## XP_017290483.1 (malate dehydrogenase, cytoplasmic), Kryptolebias marmoratus

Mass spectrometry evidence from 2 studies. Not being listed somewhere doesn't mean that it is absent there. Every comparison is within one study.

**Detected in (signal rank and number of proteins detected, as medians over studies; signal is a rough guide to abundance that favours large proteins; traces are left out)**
* liver	#23 of 800 (1 study)
* brain	#28 of 810 (1 study)
* forebrain	#70 of 1200 (1 study)
* gonad	#140 of 370 (1 study)